**Proteins in large extracellular vesicles (microparticles) from human SW480 colorectal cancer cells (1 to 250 of 1252)**

Large extracellular vesicles, also called microparticles, bud directly from the plasma membrane. Here they were pelleted from the culture medium of SW480 colorectal adenocarcinoma cells at moderate centrifugal force. They were then purified by density separation.

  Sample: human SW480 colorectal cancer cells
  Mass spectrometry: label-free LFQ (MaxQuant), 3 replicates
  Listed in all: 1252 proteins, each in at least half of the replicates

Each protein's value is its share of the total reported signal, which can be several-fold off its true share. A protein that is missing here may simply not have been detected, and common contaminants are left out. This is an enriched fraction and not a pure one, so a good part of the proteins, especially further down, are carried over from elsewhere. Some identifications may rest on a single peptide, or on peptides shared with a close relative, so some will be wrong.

ACTG1 (Actin, cytoplasmic 2): 18%, known location: cytoplasm and cytoskeleton; ACTN4 (Alpha-actinin-4): 5.4%, known location: nucleus and cytoplasm; ANXA2 (Annexin A2): 3.4%, known location: secreted and extracellular space; SLC1A5 (Neutral amino acid transporter B(0)): 2%, known location: cell membrane and melanosome; MSN (Moesin): 2%, known location: cell membrane and cytoplasm; GAPDH (Glyceraldehyde-3-phosphate dehydrogenase): 2%, known location: cytoplasm and cytosol; SLC2A1 (Solute carrier family 2, facilitated glucose transporter member 1): 1.9%, known location: cell membrane and melanosome; ENO1 (Alpha-enolase): 1.5%, known location: cytoplasm and cell membrane; ACTN1 (Alpha-actinin-1): 1.3%, known location: cytoplasm and cytoskeleton; CFL1 (Cofilin-1): 1.3%, known location: nucleus and cytoplasm.
IQGAP1 (Ras GTPase-activating-like protein IQGAP1): 1.2%, known location: cell membrane and nucleus; SLC3A2 (4F2 cell-surface antigen heavy chain): 1.2%; LDHA (L-lactate dehydrogenase A chain): 1.1%, known location: cytoplasm; PPIA (Peptidyl-prolyl cis-trans isomerase A): 1%, known location: cytoplasm and secreted; MYO1D (Unconventional myosin-Id): 0.96%, known location: cytoplasm and perikaryon; YWHAE (14-3-3 protein epsilon): 0.95%, known location: nucleus and cytoplasm; PKM (Pyruvate kinase PKM): 0.94%, known location: cytoplasm and nucleus; ITGB4 (Integrin beta-4): 0.89%, known location: cell membrane and cell junction; ATP1A1 (Sodium/potassium-transporting ATPase subunit alpha-1): 0.86%, known location: cell membrane and basolateral cell membrane; EEF1A1 (Elongation factor 1-alpha 1): 0.86%, known location: cytoplasm and nucleus.
HSP90AA1 (Heat shock protein HSP 90-alpha): 0.83%, known location: nucleus and cytoplasm; CLIC1 (Chloride intracellular channel protein 1): 0.8%, known location: nucleus and cytoplasm; HSPA8 (Heat shock cognate 71 kDa protein): 0.77%, known location: cytoplasm and melanosome; MYO1C (Unconventional myosin-Ic): 0.75%; PGK1 (Phosphoglycerate kinase 1): 0.74%, known location: cytoplasm and cytosol; ALDOA (Fructose-bisphosphate aldolase A): 0.74%, known location: cytoplasm and myofibril; ITGA6 (Integrin alpha-6): 0.71%, known location: cell membrane; SLC2A3 (Solute carrier family 2, facilitated glucose transporter member 3): 0.69%, known location: cell membrane and perikaryon; CD9 (Tetraspanin): 0.68%; TPI1 (Triosephosphate isomerase): 0.67%, known location: cytoplasm.
TUBB4B (Tubulin beta-4B chain): 0.66%, known location: cytoplasm and cytoskeleton; TUBA1B (Tubulin alpha-1B chain): 0.63%, known location: cytoplasm and cytoskeleton; EZR (Ezrin): 0.59%, known location: apical cell membrane and cell projection; YWHAZ (14-3-3 protein zeta/delta): 0.58%, known location: cytoplasm and melanosome; PFN1 (Profilin-1): 0.55%, known location: cytoplasm and cytoskeleton; EPCAM (Epithelial cell adhesion molecule): 0.5%; EHD1 (EH domain-containing protein 1): 0.48%, known location: recycling endosome membrane and early endosome membrane; RPS27A (Ubiquitin-ribosomal protein eS31 fusion protein): 0.46%, known location: cytoplasm and nucleus; EHD4 (EH domain-containing protein 4): 0.45%, known location: early endosome membrane and recycling endosome membrane; FLNB (Filamin-B): 0.44%, known location: cytoplasm and cell cortex.
GNAI2 (Guanine nucleotide-binding protein G(i) subunit alpha-2): 0.43%, known location: cytoplasm and cytoskeleton; GNB1 (Guanine nucleotide-binding protein G(I)/G(S)/G(T) subunit beta-1): 0.4%; HLA-A (HLA class I histocompatibility antigen, A alpha chain): 0.4%, known location: cell membrane and endoplasmic reticulum; GSTP1 (Glutathione S-transferase P): 0.39%, known location: cytoplasm and mitochondrion; LDHB (L-lactate dehydrogenase B chain): 0.36%, known location: cytoplasm and mitochondrion; FLNA (Filamin-A): 0.36%; CLIC4 (Chloride intracellular channel protein 4): 0.35%, known location: cytoplasm and cytoskeleton; MYH9 (Myosin-9): 0.35%, known location: cytoplasm and cytoskeleton; ATP1B3 (Sodium/potassium-transporting ATPase subunit beta-3): 0.34%, known location: apical cell membrane and basolateral cell membrane; NIBAN2 (Protein Niban 2): 0.33%, known location: cytoplasm and cytosol.
ANXA6 (Annexin A6): 0.32%, known location: cytoplasm and melanosome; GPI (Glucose-6-phosphate isomerase): 0.32%, known location: cytoplasm and secreted; FASN (Fatty acid synthase): 0.32%, known location: cytoplasm and melanosome; ACTR3 (Actin-related protein 3): 0.31%, known location: cytoplasm and cytoskeleton; PRDX1 (Peroxiredoxin-1): 0.31%, known location: cytoplasm and melanosome; BSG (Basigin): 0.31%, known location: melanosome and cell membrane; WDR1 (WD repeat-containing protein 1): 0.29%, known location: cytoplasm and cytoskeleton; RAC1 (Ras-related C3 botulinum toxin substrate 1): 0.29%, known location: cell membrane and melanosome; CALM2 (Calmodulin-2): 0.29%; RBP1 (Retinol-binding protein 1): 0.27%, known location: cytoplasm and lipid droplet.
HSP90AB1 (Heat shock protein HSP 90-beta): 0.27%, known location: cytoplasm and melanosome; EEF2 (Elongation factor 2): 0.26%, known location: cytoplasm and nucleus; NME1-NME2 (Nucleoside diphosphate kinase (EC 2.7.4.6)): 0.26%; TFRC (Transferrin receptor protein 1): 0.25%, known location: cell membrane and melanosome; GDI2 (Rab GDP dissociation inhibitor beta): 0.25%, known location: cytoplasm and membrane; ARPC2 (Actin-related protein 2/3 complex subunit 2): 0.24%, known location: cytoplasm and cytoskeleton; ARPC4-TTLL3 (Actin-related protein 2/3 complex subunit 4): 0.22%; MYO1B (Unconventional myosin-Ib): 0.22%; ACTR2 (Actin-related protein 2): 0.22%, known location: cytoplasm and cytoskeleton; ITGB1 (Integrin beta-1): 0.22%, known location: cell membrane and cell projection.
CTNNA1 (Catenin alpha-1): 0.21%, known location: cytoplasm and cytoskeleton; SDCBP (Syntenin-1): 0.21%, known location: cell junction and focal adhesion; CTNNB1 (Catenin beta-1): 0.2%, known location: cytoplasm and nucleus; PDCD6IP (Programmed cell death 6-interacting protein): 0.2%, known location: cytoplasm and cytosol; S100A10 (Protein S100-A10): 0.2%; DYNC1H1 (Cytoplasmic dynein 1 heavy chain 1): 0.19%, known location: cytoplasm and cytoskeleton; ARF4 (ADP-ribosylation factor 4): 0.19%, known location: Golgi and membrane; TPM4 (Tropomyosin alpha-4 chain): 0.19%, known location: cytoplasm and cytoskeleton; CLTC (Clathrin heavy chain 1): 0.19%, known location: cytoplasmic vesicle membrane and membrane; YWHAG (14-3-3 protein gamma): 0.18%, known location: cytoplasm and cytosol.
GNB2 (Guanine nucleotide-binding protein G(I)/G(S)/G(T) subunit beta-2): 0.18%, known location: cytoplasm and perinuclear region; CTNND1 (Catenin delta-1): 0.18%; EPHA2 (Ephrin type-A receptor 2): 0.18%, known location: cell membrane and cell projection; CAPZA1 (F-actin-capping protein subunit alpha-1): 0.18%, known location: cytoplasm and cytoskeleton; TACSTD2 (Tumor-associated calcium signal transducer 2): 0.18%, known location: membrane; RHOA (Transforming protein RhoA): 0.18%, known location: cell membrane and cytoplasm; RAB11B (Ras-related protein Rab-11B): 0.17%, known location: recycling endosome membrane and cytoplasmic vesicle; CNP (2',3'-cyclic-nucleotide 3'-phosphodiesterase): 0.17%, known location: membrane and melanosome; DOCK9 (Dedicator of cytokinesis protein 9): 0.17%; KRAS (GTPase KRas): 0.17%, known location: cell membrane and endomembrane system.
H4C1 (Histone H4): 0.17%, known location: nucleus and chromosome; RAP1B (Ras-related protein Rap-1b): 0.17%, known location: cell membrane and cytoplasm; MYL6 (Myosin light polypeptide 6): 0.17%; CYFIP1 (Cytoplasmic FMR1-interacting protein 1): 0.16%, known location: cytoplasm and perinuclear region; LGALS1 (Galectin-1): 0.16%, known location: secreted and extracellular space; RALB (Ras-related protein Ral-B): 0.16%, known location: cell membrane and midbody; PGAM1 (Phosphoglycerate mutase 1): 0.16%; LCP1 (Plastin-2): 0.16%, known location: cytoplasm and cytoskeleton; H2AC20 (Histone H2A type 2-C): 0.15%, known location: nucleus and chromosome; NCKAP1 (Nck-associated protein 1): 0.15%, known location: cell membrane and cell projection.
CORO1C (Coronin-1C): 0.15%, known location: cell membrane and cell projection; ARHGDIA (Rho GDP-dissociation inhibitor 1): 0.15%, known location: cytoplasm; RDX (Radixin): 0.15%, known location: cell membrane and cytoplasm; VIL1 (Villin-1): 0.15%, known location: cytoplasm and cytoskeleton; YWHAB (14-3-3 protein beta/alpha): 0.15%, known location: cytoplasm and melanosome; RAB6A (Ras-related protein Rab-6A): 0.15%, known location: Golgi and cytoplasmic vesicle; ANXA5 (Annexin A5): 0.15%; SPTAN1 (Spectrin alpha chain, non-erythrocytic 1): 0.14%, known location: cytoplasm and cytoskeleton; SLC16A3 (Monocarboxylate transporter 4): 0.14%, known location: cell membrane and basolateral cell membrane; ANXA3 (Annexin A3): 0.14%.
CDC42 (Cell division control protein 42 homolog): 0.14%, known location: cell membrane and cytoplasm; NHERF1 (Na(+)/H(+) exchange regulatory cofactor NHE-RF1): 0.14%, known location: cytoplasm and apical cell membrane; EGFR (Epidermal growth factor receptor): 0.13%, known location: cell membrane and endoplasmic reticulum; GNAS (Guanine nucleotide-binding protein G(s) subunit alpha isoforms XLas): 0.13%, known location: cell membrane and apical cell membrane; RAB10 (Ras-related protein Rab-10): 0.13%, known location: cytoplasmic vesicle membrane and Golgi; TGM2 (Protein-glutamine gamma-glutamyltransferase 2): 0.13%, known location: cytoplasm and cytosol; SLC7A5 (Large neutral amino acids transporter small subunit 1): 0.13%, known location: apical cell membrane and cell membrane; HSPA1B (Heat shock 70 kDa protein 1B): 0.12%, known location: cytoplasm and cytoskeleton; PPP1CA (Serine/threonine-protein phosphatase PP1-alpha catalytic subunit): 0.12%, known location: cytoplasm and nucleus; CDCP1 (CUB domain-containing protein 1): 0.12%, known location: cell membrane and secreted.
PTGFRN (Prostaglandin F2 receptor negative regulator): 0.12%, known location: endoplasmic reticulum and Golgi; DLG1 (Disks large homolog 1): 0.12%, known location: cell membrane and basolateral cell membrane; NT5E (5'-nucleotidase): 0.12%, known location: cell membrane; TUBB (Tubulin beta chain): 0.12%; CSE1L (Exportin-2): 0.12%, known location: cytoplasm and nucleus; SFN (14-3-3 protein sigma): 0.12%, known location: cytoplasm and nucleus; ARPC1B (Actin-related protein 2/3 complex subunit 1B): 0.11%, known location: cytoplasm and cytoskeleton; YWHAQ (14-3-3 protein theta): 0.11%, known location: cytoplasm; TXN (Thioredoxin): 0.11%, known location: nucleus and cytoplasm; ARF6 (ADP-ribosylation factor 6): 0.11%, known location: cytoplasm and cytosol.
TAGLN2 (Transgelin-2): 0.11%; ARPC3 (Actin-related protein 2/3 complex subunit 3): 0.11%, known location: cytoplasm and cytoskeleton; UBA1 (Ubiquitin-like modifier-activating enzyme 1): 0.11%, known location: cytoplasm and mitochondrion; CAPZB (Capping protein (Actin filament) muscle Z-line, beta, isoform CRA_a (F-actin-capping protein subunit beta)): 0.11%; AHCY (Adenosylhomocysteinase): 0.11%, known location: cytoplasm and melanosome; EPB41L2 (Band 4.1-like protein 2): 0.11%; H2BC12L (Histone H2B type F-S): 0.11%, known location: nucleus and chromosome; LGALS3 (Galectin-3): 0.11%, known location: cytoplasm and nucleus; PRDX6 (Peroxiredoxin-6): 0.11%, known location: cytoplasm and lysosome; LASP1 (LIM and SH3 domain protein 1): 0.1%, known location: cytoplasm and cell cortex.
H3C1 (Histone H3.1): 0.1%, known location: nucleus and chromosome; EPB41L1 (Band 4.1-like protein 1): 0.1%, known location: cytoplasm and cytoskeleton; FSCN1 (Fascin): 0.098%, known location: cytoplasm and cytosol; EIF4A1 (Eukaryotic initiation factor 4A-I): 0.098%, known location: cytoplasm and perinuclear region; ARF1 (ADP-ribosylation factor 1): 0.096%, known location: Golgi and synapse; ITGA2 (Integrin alpha-2): 0.096%, known location: membrane; CD81 (Tetraspanin): 0.095%; SPTBN1 (Spectrin beta chain, non-erythrocytic 1): 0.095%, known location: cytoplasm and cytoskeleton; IGSF8 (Immunoglobulin superfamily member 8): 0.095%, known location: cell membrane; TLN1 (Talin-1): 0.095%, known location: cell projection and ruffle membrane.
AHNAK (Neuroblast differentiation-associated protein AHNAK): 0.094%, known location: nucleus; ITGAV (Integrin alpha-V): 0.093%, known location: cell membrane and cell junction; ACSL4 (Long-chain-fatty-acid--CoA ligase 4): 0.093%, known location: mitochondrion and peroxisome; EPS8L2 (Epidermal growth factor receptor kinase substrate 8-like protein 2): 0.091%, known location: cytoplasm and cell projection; GPRC5A (Retinoic acid-induced protein 3): 0.091%, known location: cell membrane and cytoplasmic vesicle membrane; NDRG1 (Protein NDRG1): 0.09%, known location: cytoplasm and cytosol; PARK7 (Parkinson disease protein 7): 0.088%, known location: cell membrane and cytoplasm; CAB39 (Calcium-binding protein 39): 0.088%, known location: cytoplasm; CD44 (CD44 antigen): 0.086%, known location: cell membrane and cell projection; RALA (Ras-related protein Ral-A): 0.085%, known location: cell membrane and cleavage furrow.
ITGB5 (Integrin beta-5): 0.084%, known location: cell membrane; TPM3 (Tropomyosin alpha-3 chain): 0.084%; RAB7A (Ras-related protein Rab-7a): 0.083%, known location: cytoplasmic vesicle and phagosome membrane; EIF5A (Eukaryotic translation initiation factor 5A-1): 0.082%, known location: cytoplasm and nucleus; EEF1G (Elongation factor 1-gamma): 0.082%; PLS3 (Plastin-3): 0.082%, known location: cytoplasm; S100A4 (Protein S100-A4): 0.081%, known location: secreted and nucleus; ANO1 (Anoctamin-1): 0.079%, known location: apical cell membrane and presynapse; DSTN (Destrin): 0.079%; ARPC5L (Actin-related protein 2/3 complex subunit 5-like protein): 0.078%, known location: cytoplasm and cytoskeleton.
ACAT2 (Acetyl-CoA acetyltransferase, cytosolic): 0.078%, known location: cytoplasm and cytosol; DIP2B (Disco-interacting protein 2 homolog B): 0.077%, known location: cell projection and dendrite; SOD1 (Superoxide dismutase [Cu-Zn]): 0.077%, known location: cytoplasm and nucleus; CAP1 (Adenylyl cyclase-associated protein 1): 0.077%, known location: cell membrane; MIF (Macrophage migration inhibitory factor): 0.076%, known location: secreted and cytoplasm; PAICS (Bifunctional phosphoribosylaminoimidazole carboxylase/phosphoribosylaminoimidazole succinocarboxamide synthetase): 0.076%; YES1 (Tyrosine-protein kinase (EC 2.7.10.2)): 0.075%; PKP3 (Plakophilin-3): 0.075%, known location: nucleus and cell junction; COTL1 (Coactosin-like protein): 0.075%, known location: cytoplasm and cytoskeleton; PRDX2 (Peroxiredoxin-2): 0.074%, known location: cytoplasm.
RRAS (Ras-related protein R-Ras): 0.074%, known location: cell membrane; CCT2 (T-complex protein 1 subunit beta): 0.074%, known location: cytoplasm; S100A11 (Protein S100-A11): 0.072%, known location: cytoplasm and nucleus; DDAH2 (Putative hydrolase DDAH2): 0.072%, known location: cytoplasm and mitochondrion; LSR (Lipolysis-stimulated lipoprotein receptor): 0.072%; GNA13 (Guanine nucleotide-binding protein subunit alpha-13): 0.072%, known location: cell membrane and melanosome; GSN (Gelsolin): 0.071%; RAB1A (Ras-related protein Rab-1A): 0.071%, known location: Golgi and endoplasmic reticulum; PLEC (Plectin): 0.068%, known location: cytoplasm and cytoskeleton; PSAT1 (Phosphoserine aminotransferase): 0.067%.
PPFIBP1 (Liprin-beta-1): 0.067%, known location: cytoplasm and cell cortex; HSPB1 (Heat shock protein beta-1): 0.067%, known location: cytoplasm and nucleus; VCP (Transitional endoplasmic reticulum ATPase): 0.067%, known location: cytoplasm and cytosol; MDH1 (Malate dehydrogenase, cytoplasmic): 0.067%, known location: cytoplasm and cytosol; RAB5C (Ras-related protein Rab-5C): 0.066%, known location: cell membrane and early endosome membrane; PDCD10 (Programmed cell death protein 10): 0.065%, known location: cytoplasm and Golgi; KRT18 (Keratin, type I cytoskeletal 18): 0.064%, known location: nucleus and cytoplasm; GNAI3 (Guanine nucleotide-binding protein G(i) subunit alpha-3): 0.064%, known location: cytoplasm and cell membrane; DPYSL2 (Dihydropyrimidinase-related protein 2): 0.064%, known location: cytoplasm and cytosol; RAN (GTP-binding nuclear protein Ran): 0.064%.
SLC5A3 (Sodium/myo-inositol cotransporter): 0.061%, known location: apical cell membrane and basolateral cell membrane; HPRT1 (Hypoxanthine-guanine phosphoribosyltransferase): 0.061%, known location: cytoplasm; ATIC (Bifunctional purine biosynthesis protein ATIC): 0.06%, known location: cytoplasm and cytosol; MCAM (Cell surface glycoprotein MUC18): 0.06%, known location: membrane; CCT8 (T-complex protein 1 subunit theta): 0.059%, known location: cytoplasm and cytoskeleton; ACLY (ATP-citrate synthase): 0.059%, known location: cytoplasm and cytosol; PALS2 (Protein PALS2): 0.059%, known location: membrane; ANXA4 (Annexin A4): 0.059%, known location: zymogen granule membrane; CRABP2 (Cellular retinoic acid-binding protein 2): 0.058%, known location: cytoplasm and endoplasmic reticulum; STRA6 (Stimulated by retinoic acid gene 6 protein homolog): 0.058%.
UBE2V1 (Ubiquitin-conjugating enzyme E2 variant 1): 0.058%, known location: nucleus; STK24 (Serine/threonine-protein kinase 24 (cDNA FLJ61159, highly similar to Serine/threonine-protein kinase 24 (EC 2.7.11.1))): 0.057%; DBN1 (Drebrin): 0.057%, known location: cytoplasm and cell projection; CCT3 (T-complex protein 1 subunit gamma): 0.057%, known location: cytoplasm; ARPC5 (Actin-related protein 2/3 complex subunit 5): 0.057%, known location: cytoplasm and cytoskeleton; PLXNB2 (Plexin-B2): 0.057%, known location: cell membrane; CTTN (Src substrate cortactin): 0.057%, known location: cytoplasm and cytoskeleton; ITGA5 (Integrin alpha-5): 0.056%, known location: cell membrane and cell junction; PEBP1 (Phosphatidylethanolamine-binding protein 1): 0.056%, known location: cytoplasm; LIN7C (Protein lin-7 homolog C): 0.055%, known location: cell membrane and basolateral cell membrane.
BAIAP2 (BAR/IMD domain-containing adapter protein 2): 0.055%, known location: cytoplasm and membrane; ALDOC (Fructose-bisphosphate aldolase C): 0.055%; TPT1 (Translationally-controlled tumor protein): 0.055%; NQO1 (NAD(P)H dehydrogenase [quinone] 1): 0.054%, known location: cytoplasm and cytosol; VCL (Vinculin): 0.054%, known location: cell membrane and cell junction; SLC1A4 (Neutral amino acid transporter A): 0.053%, known location: membrane and melanosome; CCT6A (T-complex protein 1 subunit zeta): 0.053%, known location: cytoplasm; SCRIB (Protein scribble homolog): 0.053%, known location: cell membrane and cell junction; CAPZA2 (F-actin-capping protein subunit alpha-2): 0.053%; MYH10 (Myosin-10): 0.053%, known location: cell projection and lamellipodium.
PGD (6-phosphogluconate dehydrogenase, decarboxylating): 0.053%, known location: cytoplasm; RACK1 (Small ribosomal subunit protein RACK1): 0.052%, known location: cell membrane and cytoplasm; RAP2B (Ras-related protein Rap-2b): 0.052%, known location: recycling endosome membrane; KRT19 (Keratin, type I cytoskeletal 19): 0.052%; ICAM1 (Intercellular adhesion molecule 1): 0.052%, known location: membrane; PPA1 (Inorganic pyrophosphatase): 0.052%, known location: cytoplasm; ASNS (Asparagine synthetase [glutamine-hydrolyzing]): 0.051%; CCT4 (T-complex protein 1 subunit delta): 0.051%, known location: cytoplasm and melanosome; GNAQ (Guanine nucleotide-binding protein G(q) subunit alpha): 0.051%, known location: cell membrane and Golgi; RPS3 (Small ribosomal subunit protein uS3): 0.05%, known location: cytoplasm and nucleus.
ALDH1A3 (Retinaldehyde dehydrogenase 3): 0.05%, known location: cytoplasm; FKBP4 (Peptidyl-prolyl cis-trans isomerase FKBP4): 0.05%, known location: cytoplasm and cytosol; CCT5 (T-complex protein 1 subunit epsilon): 0.05%, known location: cytoplasm and cytoskeleton; PTK7 (Inactive tyrosine-protein kinase 7): 0.049%, known location: membrane and cell junction; VAT1 (Synaptic vesicle membrane protein VAT-1 homolog): 0.049%, known location: cytoplasm and mitochondrion; IDH1 (Isocitrate dehydrogenase [NADP] cytoplasmic): 0.049%, known location: cytoplasm and cytosol; HSPH1 (Heat shock protein 105 kDa): 0.049%, known location: cytoplasm; GARS1 (Glycine--tRNA ligase): 0.049%, known location: cytoplasm and cell projection; MPZL2 (Myelin protein zero-like protein 2): 0.048%, known location: membrane; DBNL (Drebrin-like protein): 0.048%, known location: cytoplasm and cytoskeleton.

Actin, alpha-actinin-4, annexin A2 and moesin dominate, with plasma-membrane transporters, integrins alpha-6 and beta-4, and EPCAM, as expected for vesicles shed from the cell surface. The leading proteins overlap heavily with those of small vesicles from the same cells, including CD9 and EHD1, so the two vesicle classes are not separated by their most abundant components.